Metabolites in the liver of Cox10-floxed control mice

Floxed Cox10 mice received an AAV injection and were used as controls in a study of hepatocyte-specific deletion of electron transport chain genes. Their livers were collected eight weeks later, snap-frozen and extracted with cold organic solvent for untargeted metabolite profiling. Cox10 encodes heme A:farnesyltransferase, which is needed to assemble complex IV (cytochrome c oxidase).

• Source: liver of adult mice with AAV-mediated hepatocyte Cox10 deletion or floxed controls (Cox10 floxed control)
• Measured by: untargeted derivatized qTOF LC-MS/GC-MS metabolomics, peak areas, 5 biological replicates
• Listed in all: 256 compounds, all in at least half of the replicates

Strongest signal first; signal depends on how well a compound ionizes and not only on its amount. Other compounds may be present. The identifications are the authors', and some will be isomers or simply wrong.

Rank	Name
1	UDP-glucose
2	Tauromuricholic acid
3	Betaine
4	UDP-N-acetylglucosamine
5	Glutathione
6	Glycerophosphocholine
7	Creatine
8	CAR 4:0
9	Glutathione disulfide
10	Taurine
11	Carnitine
12	Tauroursodeoxycholic acid
13	CAR 2:0
14	LPC 16:0
15	FAD
16	Taurochenodeoxycholic acid
17	Ascorbic acid
18	Nicotinamide
19	AMP
20	Adenosine
21	Phenylalanine
22	Proline
23	Isocitric acid
24	Deoxycarnitine
25	Trigonelline
26	Spermine
27	UDP
28	Phosphocholine
29	Spermidine
30	Cyclic ADP-ribose
31	NAD+
32	Citric acid
33	LPC 18:1
34	N-Methylglutamic acid
35	Adipoylcarnitine
36	Glycerol 3-phosphate
37	Methylthioadenosine
38	Uric acid
39	CAR 6:0
40	CAR 3:0
41	Guanidinosuccinic acid
42	Inosine
43	N-Acetylneuraminic acid
44	Glutamic acid
45	IMP
46	Tryptophan
47	CAR 18:1
48	O-Acetylserine
49	Succinic acid
50	Leucine
51	Hypoxanthine
52	GMP
53	2-Aminoadipic acid
54	Malic acid
55	S-Adenosylmethionine
56	CDP-Ethanolamine
57	CAR 5:0
58	Xanthine
59	Lactic acid
60	Glutamine
61	Isoleucine
62	Adenine
63	Pantothenic acid
64	Creatinine
65	Histidine
66	N-Acetylleucine
67	Ophthalmic acid
68	Fructose 6-phosphate
69	4-Guanidinobutanoic acid
70	CAR 8:0
71	CAR 16:0
72	LPE 16:0
73	Hippuric acid
74	Thiamine monophosphate
75	CAR 12:1
76	CAR 10:0
77	Uridine
78	Hydroxyphenyllactic acid
79	Dihydrocaffeic acid
80	2,3-Dihydroxybenzoic acid
81	Pyroglutamic acid
82	8-Hydroxy-2'-deoxyguanosine
83	Succinylcarnitine
84	2,5-Dihydroxybenzoic acid
85	2-Hydroxybutyric acid
86	Tetrahydrobiopterin
87	Cytosine
88	Glucuronic acid
89	Muricholic acid
90	S-Adenosylhomocysteine
91	CDP
92	CAR 18:0
93	LPE 18:1
94	Guanosine
95	CAR 14:0
96	Aspartic acid
97	Guanine
98	Glutaric acid
99	N-Acetylphenylalanine
100	1-Methyladenosine
101	Allantoin
102	Undecanedioic acid
103	Cholic acid
104	N-Acetylmethionine
105	N-Acetyllysine
106	Xanthosine
107	Sedoheptulose 7-phosphate
108	Methionine
109	Citrulline
110	Pyruvic acid
111	3-Sulfinoalanine
112	Deoxyguanosine
113	Glycocholic acid
114	Lysine
115	3-Hydroxy-3-methylglutaric acid
116	CAR 12:0
117	Dimethylarginine
118	CMP
119	Lactose
120	Thymidine
121	Suberic acid
122	N-Acetylasparagine
123	Dimethylglycine
124	Azelaic acid
125	2-Hydroxyglutaric acid
126	Pipecolic acid
127	N-Acetylaspartic acid
128	3-Phosphoglyceric acid
129	Fumaric acid
130	Homocysteic acid
131	Nor-deoxycholic acid
132	Pyrocatechol
133	Raffinose
134	CDP-choline
135	Glyceric acid
136	Riboflavin
137	Deoxyuridine
138	Alanine
139	Ornithine
140	Cortexolone
141	Gulonolactone
142	3alpha,7alpha-Dihydroxy-12-oxo-5beta-cholanoic acid
143	Betaine aldehyde
144	5-Aminopentanoic acid
145	Valine
146	Docosahexaenoic acid
147	Phenyllactic acid
148	N-Acetyltryptophan
149	Gluconic acid
150	Adipic acid
151	Glucuronolactone
152	Cytidine 2',3'-cyclic phosphate
153	Traumatic acid
154	2-Hydroxyhexanoic acid
155	Hydroxyisocaproic acid
156	3,4-Dihydroxyphenylacetic acid
157	N-alpha-Acetylarginine
158	Ferulic acid
159	4-Hydroxyphenyl-2-propionic acid
160	Kynurenine
161	Homogentisic acid
162	2-Hydroxyhexadecanoic acid
163	Phosphocreatine
164	Cortisol
165	Diaminopimelic acid
166	N-Acetylcysteine
167	Salsolinol
168	Glucaric acid
169	5-Hydroxyindoleacetic acid
170	12-Hydroxydodecanoic acid
171	Arabinose
172	3-Methyladenine
173	Threonine
174	Uracil
175	1-Methylhistidine
176	Deoxyadenosine
177	5'-Deoxyadenosine
178	Pyridoxal phosphate
179	N6,N6,N6-Trimethyllysine
180	CAR 12:0;OH
181	6-Phosphogluconic acid
182	Hydroquinone
183	Nicotinamide mononucleotide
184	Benzoic acid
185	Norepinephrine
186	6-Hydroxydopamine
187	N-Acetyl-beta-D-glucosaminylamine
188	4-Hydroxybenzaldehyde
189	4-Hydroxyphenylpyruvic acid
190	2-Ethyl-2-hydroxybutyric acid
191	Lumichrome
192	Glycolic acid
193	Glyceraldehyde 3-phosphate
194	N-Formylmethionine
195	Hypotaurine
196	5-Oxohexanoic acid
197	3-Methylglutarylcarnitine
198	Homoserine
199	Serotonin
200	Glycochenodeoxycholic acid
201	3-Hydroxysebacic acid
202	Serine
203	2-Hydroxy-4-(methylthio)butyric acid
204	3-Methyl-2-oxindole
205	Sarcosine
206	Acetoin
207	Hydroxypyruvic acid
208	3-Hydroxybenzyl alcohol
209	2-Hydroxytetradecanoic acid
210	Mandelic acid
211	S-Carboxymethylcysteine
212	Palmitic acid
213	Butyric acid
214	Benzyl alcohol
215	Urocanic acid
216	Arginine
217	Dihydrouracil
218	Ursocholic acid
219	CAR 16:0;OH
220	Urea
221	7-Hydroxyoctanoic acid
222	Asparagine
223	Hexanoylglycine
224	Oleic acid
225	Phosphoethanolamine
226	Glycohyodeoxycholic acid
227	Prephenic acid
228	3-Hydroxyoctanoic acid
229	AICAR
230	Linoleic acid
231	Indole-3-ethanol
232	trans-Cinnamaldehyde
233	7alpha-Hydroxy-3-oxo-4-cholestenoic acid
234	Arabitol
235	5-Hydroxytryptophan
236	Eicosapentaenoic acid
237	4-Hydroxybenzoic acid
238	10-Undecenoic acid
239	Salicylic acid
240	4-Methylcatechol
241	Itaconic acid
242	Cystathionine
243	Murideoxycholic acid
244	Carnosine
245	Capryloylglycine
246	Hyodeoxycholic acid
247	Acetoacetic acid
248	3-Methylhistamine
249	Methionine sulfoxide
250	Xanthurenic acid
251	Ursodeoxycholic acid
252	Chenodeoxycholic acid
253	Deoxycholic acid
254	5,6-Dimethylbenzimidazole
255	2-Aminooctanoic acid
256	gamma-Linolenic acid

UDP-glucose, the donor for glycogen synthesis, ranks first, and taurine-conjugated bile acids such as tauromuricholic, tauroursodeoxycholic and taurochenodeoxycholic acid sit near the top, as expected in mouse liver, where bile acids are mostly conjugated to taurine. Betaine, reduced and oxidized glutathione, creatine and short-chain acylcarnitines are also prominent. Peak areas depend on how well each compound ionizes, so ranks across different chemical classes are only approximate.